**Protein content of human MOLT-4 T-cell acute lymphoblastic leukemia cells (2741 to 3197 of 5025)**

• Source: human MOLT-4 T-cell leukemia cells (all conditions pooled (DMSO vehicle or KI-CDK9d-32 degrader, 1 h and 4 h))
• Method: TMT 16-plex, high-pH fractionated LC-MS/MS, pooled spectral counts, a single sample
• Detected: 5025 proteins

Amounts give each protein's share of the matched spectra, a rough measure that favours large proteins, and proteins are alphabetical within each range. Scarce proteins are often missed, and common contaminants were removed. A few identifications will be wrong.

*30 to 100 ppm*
gene,name
AASS,"Alpha-aminoadipic semialdehyde synthase, mitochondrial"
AATF,Protein AATF
ABCB7,"Iron-sulfur clusters transporter ABCB7, mitochondrial"
ABHD16A,Phosphatidylserine lipase ABHD16A
ABHD17B,Alpha/beta hydrolase domain-containing protein 17B
ABI2,Abl interactor 2
ACADVL,"Very long-chain specific acyl-CoA dehydrogenase, mitochondrial"
ACBD3,Golgi resident protein GCP60
ACOT8,Acyl-coenzyme A thioesterase 8
ACSF3,"Malonate--CoA ligase ACSF3, mitochondrial"
ACTR5,Actin-related protein 5
ADI1,Acireductone dioxygenase
AGA,N(4)-(beta-N-acetylglucosaminyl)-L-asparaginase
AHCTF1,Protein ELYS
AK3,"GTP:AMP phosphotransferase AK3, mitochondrial"
AKAP1,"A-kinase anchor protein 1, mitochondrial"
ALAD,Delta-aminolevulinic acid dehydratase
ALDH6A1,"Methylmalonate-semialdehyde/malonate-semialdehyde dehydrogenase [acylating], mitochondrial"
ALKBH4,Alpha-ketoglutarate-dependent dioxygenase alkB homolog 4
ANO6,Anoctamin-6
AP1G2,AP-1 complex subunit gamma-like 2
AP3M1,AP-3 complex subunit mu-1
ARAF,Serine/threonine-protein kinase A-Raf
ARFIP1,Arfaptin-1
ARHGAP17,Rho GTPase-activating protein 17
ARHGAP27,Rho GTPase-activating protein 27
ARL6IP5,PRA1 family protein 3
ARL8B,ADP-ribosylation factor-like protein 8B
ARRB2,Beta-arrestin-2
ASAP1,"Arf-GAP with SH3 domain, ANK repeat and PH domain-containing protein 1"
ASCC2,Activating signal cointegrator 1 complex subunit 2
ATF7IP,Activating transcription factor 7-interacting protein 1
ATP5F1E,"ATP synthase F(1) complex subunit epsilon, mitochondrial"
ATP6V1D,V-type proton ATPase subunit D
ATP6V1G1,V-type proton ATPase subunit G 1
AVEN,Cell death regulator Aven
BABAM1,BRISC and BRCA1-A complex member 1
BABAM2,BRISC and BRCA1-A complex member 2
BACC1,BPTF-associated chromatin complex component 1
BAG5,BAG family molecular chaperone regulator 5
BAX,Apoptosis regulator BAX
BBX,HMG box transcription factor BBX
BEND3,BEN domain-containing protein 3
BORCS6,BLOC-1-related complex subunit 6
BPGM,Bisphosphoglycerate mutase
BRAP,BRCA1-associated protein
BRAT1,Integrator complex assembly factor BRAT1
BRCC3,Lys-63-specific deubiquitinase BRCC36
BRD1,Bromodomain-containing protein 1
BROX,BRO1 domain-containing protein BROX
BTF3L4,Transcription factor BTF3 homolog 4
C1orf52,UPF0690 protein C1orf52
C2orf49,Ashwin
C9orf40,Uncharacterized protein C9orf40
CARHSP1,Calcium-regulated heat-stable protein 1
CASP8,Caspase-8
CBLL1,E3 ubiquitin-protein ligase Hakai
CCDC117,Coiled-coil domain-containing protein 117
CCDC9,Coiled-coil domain-containing protein 9
CCDC91,Coiled-coil domain-containing protein 91
CCDC93,Coiled-coil domain-containing protein 93
CCNA2,Cyclin-A2
CD1A,T-cell surface glycoprotein CD1a
CD84,SLAM family member 5
CEP85,Centrosomal protein of 85 kDa
CETN2,Centrin-2
CHD2,Chromodomain-helicase-DNA-binding protein 2
CHMP7,Charged multivesicular body protein 7
CHUK,Inhibitor of nuclear factor kappa-B kinase subunit alpha
CIAO2B,Cytosolic iron-sulfur assembly component 2B
CLP1,Polyribonucleotide 5'-hydroxyl-kinase Clp1
CLPP,"ATP-dependent Clp protease proteolytic subunit, mitochondrial"
CNNM3,Metal transporter CNNM3
CNOT10,CCR4-NOT transcription complex subunit 10
CNOT11,CCR4-NOT transcription complex subunit 11
COA4,"Cytochrome c oxidase assembly factor 4 homolog, mitochondrial"
COG1,Conserved oligomeric Golgi complex subunit 1
COMMD6,COMM domain-containing protein 6
COPS8,COP9 signalosome complex subunit 8
COX7C,"Cytochrome c oxidase subunit 7C, mitochondrial"
CREB1,Cyclic AMP-responsive element-binding protein 1
CSNK1D,Casein kinase I isoform delta
CUL4A,Cullin-4A
CWC25,Pre-mRNA-splicing factor CWC25 homolog
DCTD,Deoxycytidylate deaminase
DCUN1D5,DCN1-like protein 5
DDA1,DET1- and DDB1-associated protein 1
DGKZ,Diacylglycerol kinase zeta
DHCR24,Delta(24)-sterol reductase
DHX33,ATP-dependent RNA helicase DHX33
DHX40,Probable ATP-dependent RNA helicase DHX40
DKC1,H/ACA ribonucleoprotein complex subunit DKC1
DNAJC13,DnaJ homolog subfamily C member 13
DNASE2,Deoxyribonuclease-2-alpha
DNPH1,5-hydroxymethyl-dUMP N-hydrolase
DOHH,Deoxyhypusine hydroxylase
DPH2,2-(3-amino-3-carboxypropyl)histidine synthase subunit 2
DPH5,Diphthine methyl ester synthase
DR1,Protein Dr1
DYNLRB1,Dynein light chain roadblock-type 1
EARS2,"Nondiscriminating glutamyl-tRNA synthetase EARS2, mitochondrial"
EEFSEC,Selenocysteine-specific elongation factor
EHBP1,EH domain-binding protein 1
EIF2D,Eukaryotic translation initiation factor 2D
EIF4E,Eukaryotic translation initiation factor 4E
EIF4ENIF1,Eukaryotic translation initiation factor 4E transporter
EIF4G3,Eukaryotic translation initiation factor 4 gamma 3
EMC8,ER membrane protein complex subunit 8
ENDOG,"Endonuclease G, mitochondrial"
ERGIC1,Endoplasmic reticulum-Golgi intermediate compartment protein 1
ESS2,Splicing factor ESS-2 homolog
EXOC3,Exocyst complex component 3
EXOG,"Nuclease EXOG, mitochondrial"
EXOSC4,Exosome complex component RRP41
FAM114A2,Protein FAM114A2
FAM76A,Protein FAM76A
FAR1,Fatty acyl-CoA reductase 1
FCHO1,F-BAR domain only protein 1
FDX1,"Adrenodoxin, mitochondrial"
FECH,"Ferrochelatase, mitochondrial"
FHL1,Four and a half LIM domains protein 1
FHL2,Four and a half LIM domains protein 2
FIS1,Mitochondrial fission 1 protein
FLYWCH2,FLYWCH family member 2
FN3KRP,Ketosamine-3-kinase
FRG1,Protein FRG1
GAMT,Guanidinoacetate N-methyltransferase
GAR1,H/ACA ribonucleoprotein complex subunit 1
GAS7,Growth arrest-specific protein 7
GCAT,"2-amino-3-ketobutyrate coenzyme A ligase, mitochondrial"
GCC2,GRIP and coiled-coil domain-containing protein 2
GCFC2,Intron Large complex component GCFC2
GCSH,"Glycine cleavage system H protein, mitochondrial"
GFUS,GDP-L-fucose synthase
GIGYF1,GRB10-interacting GYF protein 1
GIMAP5,GTPase IMAP family member 5
GIMAP6,GTPase IMAP family member 6
GLA,Alpha-galactosidase A
GNB4,Guanine nucleotide-binding protein subunit beta-4
GOLGA4,Golgin subfamily A member 4
GOSR2,Golgi SNAP receptor complex member 2
GPATCH1,G patch domain-containing protein 1
GPATCH11,G patch domain-containing protein 11
GPT2,Alanine aminotransferase 2
GSK3A,Glycogen synthase kinase-3 alpha
GUK1,Guanylate kinase
H2AC6,Histone H2A type 1-C
HACD3,Very-long-chain (3R)-3-hydroxyacyl-CoA dehydratase 3
HARS2,"Histidine--tRNA ligase, mitochondrial"
HAUS6,HAUS augmin-like complex subunit 6
HDAC3,Histone deacetylase 3
HDDC2,5'-deoxynucleotidase HDDC2
HEATR3,HEAT repeat-containing protein 3
HECTD3,E3 ubiquitin-protein ligase HECTD3
HELZ,Probable helicase with zinc finger domain
HEXA,Beta-hexosaminidase subunit alpha
HM13,Signal peptide peptidase
HMGCL,"Hydroxymethylglutaryl-CoA lyase, mitochondrial"
HMGN3,High mobility group nucleosome-binding domain-containing protein 3
HOMER1,Homer protein homolog 1
HSD17B8,(3R)-3-hydroxyacyl-CoA dehydrogenase
IAH1,Isoamyl acetate-hydrolyzing esterase 1 homolog
ICAM3,Intercellular adhesion molecule 3
IFT27,Intraflagellar transport protein 27 homolog
IGSF8,Immunoglobulin superfamily member 8
IMP4,U3 small nucleolar ribonucleoprotein protein IMP4
IMPDH1,Inosine-5'-monophosphate dehydrogenase 1
INO80,Chromatin-remodeling ATPase INO80
INTS11,Integrator complex subunit 11
INTS2,Integrator complex subunit 2
INTS6,Integrator complex subunit 6
INTS7,Integrator complex subunit 7
IRF2BPL,Probable E3 ubiquitin-protein ligase IRF2BPL
ITFG2,KICSTOR complex protein ITFG2
ITGAL,Integrin alpha-L
ITM2A,Integral membrane protein 2A
JADE1,Protein Jade-1
JAK3,Tyrosine-protein kinase JAK3
JMJD6,Bifunctional arginine demethylase and lysyl-hydroxylase JMJD6
KAT7,Histone acetyltransferase KAT7
KCMF1,E3 ubiquitin-protein ligase KCMF1
KDM3A,Lysine-specific demethylase 3A
KEAP1,Kelch-like ECH-associated protein 1
KIF18B,Kinesin-like protein KIF18B
KIF20A,Kinesin-like protein KIF20A
KIF7,Kinesin-like protein KIF7
KTI12,Protein KTI12 homolog
L3MBTL3,Lethal(3)malignant brain tumor-like protein 3
LCMT1,Leucine carboxyl methyltransferase 1
LENG8,Leukocyte receptor cluster member 8
LIMD2,LIM domain-containing protein 2
LPCAT1,Lysophosphatidylcholine acyltransferase 1
LPP,Lipoma-preferred partner
LRPAP1,Alpha-2-macroglobulin receptor-associated protein
LRRC20,Leucine-rich repeat-containing protein 20
LRWD1,Leucine-rich repeat and WD repeat-containing protein 1
LSM1,U6 snRNA-associated Sm-like protein LSm1
LSM12,Protein LSM12
LYPLA2,Acyl-protein thioesterase 2
LZIC,Protein LZIC
LZTS1,Leucine zipper putative tumor suppressor 1
MAP4K1,Mitogen-activated protein kinase kinase kinase kinase 1
MARS2,"Methionine--tRNA ligase, mitochondrial"
MBD2,Methyl-CpG-binding domain protein 2
MBLAC2,Acyl-coenzyme A thioesterase MBLAC2
MCAT,"Malonyl-CoA-acyl carrier protein transacylase, mitochondrial"
MDP1,Magnesium-dependent phosphatase 1
MED10,Mediator of RNA polymerase II transcription subunit 10
MED17,Mediator of RNA polymerase II transcription subunit 17
MED20,Mediator of RNA polymerase II transcription subunit 20
MED24,Mediator of RNA polymerase II transcription subunit 24
MED27,Mediator of RNA polymerase II transcription subunit 27
MED29,Mediator of RNA polymerase II transcription subunit 29
METTL16,RNA N(6)-adenosine-methyltransferase METTL16
MFF,Mitochondrial fission factor
MIER1,Mesoderm induction early response protein 1
MLF2,Myeloid leukemia factor 2
MLH1,DNA mismatch repair protein Mlh1
MLLT1,Protein ENL
MMAB,Corrinoid adenosyltransferase MMAB
MOB1B,MOB kinase activator 1B
MORF4L2,Mortality factor 4-like protein 2
MPHOSPH8,M-phase phosphoprotein 8
MRGBP,MRG/MORF4L-binding protein
MRPL14,Large ribosomal subunit protein uL14m
MRPL16,Large ribosomal subunit protein uL16m
MRPL17,Large ribosomal subunit protein bL17m
MRPL18,Large ribosomal subunit protein uL18m
MRPL2,Large ribosomal subunit protein uL2m
MRPL21,Large ribosomal subunit protein bL21m
MRPL23,Large ribosomal subunit protein uL23m
MRPL24,Large ribosomal subunit protein uL24m
MRPL40,Large ribosomal subunit protein mL40
MRPL49,Large ribosomal subunit protein mL49
MRPL50,Large ribosomal subunit protein mL50
MRPL53,Large ribosomal subunit protein mL53
MRPS15,Small ribosomal subunit protein uS15m
MRPS25,Small ribosomal subunit protein mS25
MRPS6,Small ribosomal subunit protein bS6m
MRPS7,Small ribosomal subunit protein uS7m
MSL2,E3 ubiquitin-protein ligase MSL2
MTX1,Metaxin-1
MYCBP,c-Myc-binding protein
MYL4,Myosin light chain 4
MZT2B,Mitotic-spindle organizing protein 2B
N4BP1,NEDD4-binding protein 1
NANP,N-acylneuraminate-9-phosphatase
NCK1,SH2/SH3 adapter protein NCK1
NDRG3,Protein NDRG3
NDUFA11,NADH dehydrogenase [ubiquinone] 1 alpha subcomplex subunit 11
NDUFA7,NADH dehydrogenase [ubiquinone] 1 alpha subcomplex subunit 7
NDUFB7,NADH dehydrogenase [ubiquinone] 1 beta subcomplex subunit 7
NEK7,Serine/threonine-protein kinase Nek7
NFATC2,"Nuclear factor of activated T-cells, cytoplasmic 2"
NFATC2IP,NFATC2-interacting protein
NGLY1,Peptide-N(4)-(N-acetyl-beta-glucosaminyl)asparagine amidase
NHP2,H/ACA ribonucleoprotein complex subunit 2
NIPSNAP2,Protein NipSnap homolog 2
NOA1,Nitric oxide-associated protein 1
NOL6,Nucleolar protein 6
NOPCHAP1,NOP protein chaperone 1
NPC2,NPC intracellular cholesterol transporter 2
NRBP1,Nuclear receptor-binding protein
NSDHL,"Sterol-4-alpha-carboxylate 3-dehydrogenase, decarboxylating"
NSL1,Kinetochore-associated protein NSL1 homolog
NSMAF,Protein FAN
NSMCE1,Non-structural maintenance of chromosomes element 1 homolog
NT5C2,Cytosolic purine 5'-nucleotidase
NUBP1,Cytosolic Fe-S cluster assembly factor NUBP1
NUDT1,Oxidized purine nucleoside triphosphate hydrolase
NUP62,Nuclear pore glycoprotein p62
OS9,Protein OS-9
OTUD4,OTU domain-containing protein 4
OTULIN,Ubiquitin thioesterase otulin
PACS1,Phosphofurin acidic cluster sorting protein 1
PAIP1,Polyadenylate-binding protein-interacting protein 1
PELP1,"Proline-, glutamic acid- and leucine-rich protein 1"
PEX14,Peroxisomal membrane protein PEX14
PFN2,Profilin-2
PHACTR4,Phosphatase and actin regulator 4
PHF23,PHD finger protein 23
PHF8,Histone lysine demethylase PHF8
PHKB,Phosphorylase b kinase regulatory subunit beta
PICALM,Phosphatidylinositol-binding clathrin assembly protein
PIH1D1,PIH1 domain-containing protein 1
PINX1,PIN2/TERF1-interacting telomerase inhibitor 1
PIP4K2B,Phosphatidylinositol 5-phosphate 4-kinase type-2 beta
PITPNA,Phosphatidylinositol transfer protein alpha isoform
PNO1,RNA-binding protein PNO1
POFUT1,GDP-fucose protein O-fucosyltransferase 1
POGLUT3,Protein O-glucosyltransferase 3
POLB,DNA polymerase beta
POLR2D,DNA-directed RNA polymerase II subunit RPB4
POLR2G,DNA-directed RNA polymerase II subunit RPB7
POLR3D,DNA-directed RNA polymerase III subunit RPC4
POLR3E,DNA-directed RNA polymerase III subunit RPC5
POU2F1,"POU domain, class 2, transcription factor 1"
PPAN,Suppressor of SWI4 1 homolog
PPM1F,Protein phosphatase 1F
PPP1R2,Protein phosphatase inhibitor 2
PPP6R2,Serine/threonine-protein phosphatase 6 regulatory subunit 2
PREB,Guanine nucleotide-exchange factor SEC12
PRKRA,Interferon-inducible double-stranded RNA-dependent protein kinase activator A
PRRC2B,Protein PRRC2B
PSMD10,26S proteasome non-ATPase regulatory subunit 10
PTBP2,Polypyrimidine tract-binding protein 2
PUM2,Pumilio homolog 2
PUM3,Pumilio homolog 3
PURA,Transcriptional activator protein Pur-alpha
PYCR3,Pyrroline-5-carboxylate reductase 3
RAB11FIP1,Rab11 family-interacting protein 1
RAB5A,Ras-related protein Rab-5A
RAD23A,UV excision repair protein RAD23 homolog A
RALBP1,RalA-binding protein 1
RASSF2,Ras association domain-containing protein 2
RBL1,Retinoblastoma-like protein 1
RBM33,RNA-binding protein 33
RBM45,RNA-binding protein 45
RBX1,E3 ubiquitin-protein ligase RBX1
RFTN1,Raftlin
RFX5,DNA-binding protein RFX5
RHOT2,Mitochondrial Rho GTPase 2
RIOK2,Serine/threonine-protein kinase RIO2
RMI1,RecQ-mediated genome instability protein 1
RMND5A,E3 ubiquitin-protein transferase RMND5A
RPS19BP1,Active regulator of SIRT1
RRP15,RRP15-like protein
RRS1,Ribosome biogenesis regulatory protein homolog
RUFY3,Protein RUFY3
SAMD1,Sterile alpha motif domain-containing protein 1
SCAMP2,Secretory carrier-associated membrane protein 2
SCFD2,Sec1 family domain-containing protein 2
SCYL2,SCY1-like protein 2
SDE2,Splicing regulator SDE2
SEC24D,Protein transport protein Sec24D
SEC61A1,Protein transport protein Sec61 subunit alpha isoform 1
SEC61B,Protein transport protein Sec61 subunit beta
SETD1A,Histone-lysine N-methyltransferase SETD1A
SF3B5,Splicing factor 3B subunit 5
SIPA1L1,Signal-induced proliferation-associated 1-like protein 1
SLC16A1,Monocarboxylate transporter 1
SLC19A1,Reduced folate transporter
SLC25A19,Mitochondrial thiamine pyrophosphate carrier
SLC25A24,Mitochondrial adenyl nucleotide antiporter SLC25A24
SLC27A4,Long-chain fatty acid transport protein 4
SLIRP,"SRA stem-loop-interacting RNA-binding protein, mitochondrial"
SLIT1,Slit homolog 1 protein
SLMAP,Sarcolemmal membrane-associated protein
SMAD4,Mothers against decapentaplegic homolog 4
SMAP2,Stromal membrane-associated protein 2
SMG6,Telomerase-binding protein EST1A
SMG7,Nonsense-mediated mRNA decay factor SMG7
SNIP1,Smad nuclear-interacting protein 1
SNX12,Sorting nexin-12
SNX27,Sorting nexin-27
SP100,Nuclear autoantigen Sp-100
SPC25,Kinetochore protein Spc25
SQLE,Squalene monooxygenase
SREK1,Splicing regulatory glutamine/lysine-rich protein 1
SRGAP2,SLIT-ROBO Rho GTPase-activating protein 2
SSH2,Protein phosphatase Slingshot homolog 2
SSR3,Translocon-associated protein subunit gamma
SSR4,Translocon-associated protein subunit delta
SSU72,RNA polymerase II subunit A C-terminal domain phosphatase SSU72
STK3,Serine/threonine-protein kinase 3
STRIP1,Striatin-interacting protein 1
SUMF2,Inactive C-alpha-formylglycine-generating enzyme 2
SUN2,SUN domain-containing protein 2
SUPV3L1,"ATP-dependent RNA helicase SUPV3L1, mitochondrial"
SURF1,Surfeit locus protein 1
SURF4,Surfeit locus protein 4
SV2A,Synaptic vesicle glycoprotein 2A
SYAP1,Synapse-associated protein 1
SYF2,Pre-mRNA-splicing factor SYF2
SZRD1,SUZ RNA-binding domain-containing
TAF10,Transcription initiation factor TFIID subunit 10
TAF5,Transcription initiation factor TFIID subunit 5
TATDN1,Deoxyribonuclease TATDN1
TBCC,Tubulin-specific chaperone C
TBP,TATA-box-binding protein
TCEAL4,Transcription elongation factor A protein-like 4
TCF7,Transcription factor 7
TESC,Calcineurin B homologous protein 3
TEX10,Testis-expressed protein 10
TEX264,Testis-expressed protein 264
TFG,Protein TFG
THEM6,Protein THEM6
TIMM23,Mitochondrial import inner membrane translocase subunit Tim23
TIMM8B,Mitochondrial import inner membrane translocase subunit Tim8 B
TIMM9,Mitochondrial import inner membrane translocase subunit Tim9
TIPIN,TIMELESS-interacting protein
TLE4,Transducin-like enhancer protein 4
TMEM43,Transmembrane protein 43
TMX2,Thioredoxin-related transmembrane protein 2
TNFAIP3,Tumor necrosis factor alpha-induced protein 3
TNRC6B,Trinucleotide repeat-containing gene 6B protein
TNRC6C,Trinucleotide repeat-containing gene 6C protein
TONSL,Tonsoku-like protein
TOX4,TOX high mobility group box family member 4
TP53RK,EKC/KEOPS complex subunit TP53RK
TRAPPC13,Trafficking protein particle complex subunit 13
TRAPPC3,Trafficking protein particle complex subunit 3
TRB,T cell receptor beta chain MC.7.G5
TRIM65,E3 ubiquitin-protein ligase TRIM65
TRMT1L,tRNA (guanine(27)-N(2))-dimethyltransferase
TRMT2A,tRNA (uracil-5-)-methyltransferase homolog A
TSEN54,tRNA-splicing endonuclease subunit Sen54
TSR2,Pre-rRNA-processing protein TSR2 homolog
TTC5,Tetratricopeptide repeat protein 5
TTI1,TELO2-interacting protein 1 homolog
TTI2,TELO2-interacting protein 2
TXN2,"Thioredoxin, mitochondrial"
TXNDC9,Thioredoxin domain-containing protein 9
UBA52,Ubiquitin-ribosomal protein eL40 fusion protein
UBE2L6,Ubiquitin/ISG15-conjugating enzyme E2 L6
UBE2Q1,Ubiquitin-conjugating enzyme E2 Q1
UBE2S,Ubiquitin-conjugating enzyme E2 S
UBE2T,Ubiquitin-conjugating enzyme E2 T
UBE4A,Ubiquitin conjugation factor E4 A
UBLCP1,Ubiquitin-like domain-containing CTD phosphatase 1
UBR2,E3 ubiquitin-protein ligase UBR2
UFC1,Ubiquitin-fold modifier-conjugating enzyme 1
ULK1,Serine/threonine-protein kinase ULK1
URI1,Unconventional prefoldin RPB5 interactor 1
UROD,Uroporphyrinogen decarboxylase
UTP15,U3 small nucleolar RNA-associated protein 15 homolog
UTP20,Small subunit processome component 20 homolog
UTP4,U3 small nucleolar RNA-associated protein 4 homolog
VAMP2,Vesicle-associated membrane protein 2
VCL,Vinculin
VPS25,Vacuolar protein-sorting-associated protein 25
VPS26A,Vacuolar protein sorting-associated protein 26A
VPS33B,Vacuolar protein sorting-associated protein 33B
WASF1,Actin-binding protein WASF1
WASH2P,WAS protein family homolog 2
WDR36,WD repeat-containing protein 36
WDR43,WD repeat-containing protein 43
WWP2,NEDD4-like E3 ubiquitin-protein ligase WWP2
XPNPEP3,Xaa-Pro aminopeptidase 3
XPO4,Exportin-4
XRCC4,DNA repair protein XRCC4
XRN1,5'-3' exoribonuclease 1
YEATS2,YEATS domain-containing protein 2
YEATS4,YEATS domain-containing protein 4
YTHDC2,3'-5' RNA helicase YTHDC2
ZC3H7A,Zinc finger CCCH domain-containing protein 7A
ZEB1,Zinc finger E-box-binding homeobox 1
ZFAND3,AN1-type zinc finger protein 3
ZMPSTE24,CAAX prenyl protease 1 homolog
ZMYM4,Zinc finger MYM-type protein 4
ZNF207,BUB3-interacting and GLEBS motif-containing protein ZNF207
ZNF318,Zinc finger protein 318
ZNF592,Zinc finger protein 592
ZNF609,Zinc finger protein 609
ZNF706,Zinc finger protein 706
ZNF813,Zinc finger protein 813
ZNHIT6,Box C/D snoRNA protein 1